## Polar metabolites (HILIC positive mode) in control human fibroblasts after five days of low-serum culture versus proliferating cells

Fibroblasts from patients with mitochondrial diseases other than succinyl-CoA ligase deficiency served as comparison lines for SUCLA2-mutant cells. They were grown either in standard serum-containing medium or for five days in low serum to stop proliferation. Intracellular metabolites were then measured by HILIC LC-MS in positive ion mode.

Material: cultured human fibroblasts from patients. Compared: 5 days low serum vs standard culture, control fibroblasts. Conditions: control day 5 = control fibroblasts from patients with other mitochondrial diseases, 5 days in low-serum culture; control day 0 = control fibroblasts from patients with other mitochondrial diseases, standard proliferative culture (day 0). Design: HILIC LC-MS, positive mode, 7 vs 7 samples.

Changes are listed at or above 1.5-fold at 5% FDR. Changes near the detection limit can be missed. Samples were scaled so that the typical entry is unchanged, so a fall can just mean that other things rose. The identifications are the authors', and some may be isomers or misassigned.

Of 128 compounds compared, 13 were higher and 32 lower in “control day 5” than in “control day 0”.

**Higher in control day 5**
molecule,fold,replicates agreeing
5-Aminoimidazole ribotide,9.5×,6/7
Adenosine,5.6×,7/7
Sphingosine or 3-Dehydrosphinganine,3.4×,7/7
Glycerophosphocholine,3.2×,7/7
Histamine,1.9×,7/7
Anthranilic acid,1.9×,7/7
3-Ureidoisobutyric acid or Glycylsarcosine,1.9×,7/7
Glutamine,1.9×,7/7
Mevalonic acid,1.8×,7/7
Pyridoxal,1.8×,7/7
1-Methylnicotinamide,1.8×,7/7
5-Guanidino-2-oxopentanoic acid,1.8×,7/7
5-Methoxytryptophol,1.7×,7/7

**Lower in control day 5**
name,fold,replicates agreeing
Homocysteine,380×,7/7
N-Methylethanolamine phosphate,34×,7/7
CAR 10:1,20×,7/7
N-Glycolylneuraminic acid,18×,7/7
Xanthosine,18×,7/7
Man-beta1-4-GlcNAc,15×,7/7
Citrulline,14×,7/7
Methylimidazoleacetic acid,13×,7/7
Creatinine,12×,7/7
Trimethylamine N-oxide,9.4×,7/7
Phosphodimethylethanolamine,5.6×,7/7
CAR 2:0,5.4×,7/7
"N6,N6,N6-Trimethyllysine",5×,7/7
CAR 4:0,4.7×,7/7
Alanylleucine,4.6×,7/7
Carnitine,4.3×,7/7
CAR 8:0,4.3×,7/7
Biotin,4.3×,7/7
Urocanic acid,4.2×,7/7
Dimethylglycine,3.9×,7/7
4-Trimethylammoniobutanal,3.9×,7/7
5-Hydroxyindoleacetic acid,3.6×,7/7
N2-Acetylornithine,3.3×,7/7
CAR 8:1,2.9×,7/7
CAR 18:0,2.7×,7/7
Betaine,2.7×,7/7
Kynurenine,2.6×,7/7
Ornithine,2.4×,7/7
Thymine or Imidazoleacetic acid,2.2×,7/7
CAR 17:0,1.9×,6/7
5'-Methylthioadenosine,1.9×,7/7
CAR 10:0,1.7×,7/7

Homocysteine, creatinine, citrulline, xanthosine and N-glycolylneuraminic acid drop steeply after serum withdrawal. N-glycolylneuraminic acid is a sialic acid humans cannot synthesize, so its loss points to reduced uptake from bovine serum. Carnitine and short-chain acylcarnitines also decrease, while adenosine, glycerophosphocholine and glutamine increase.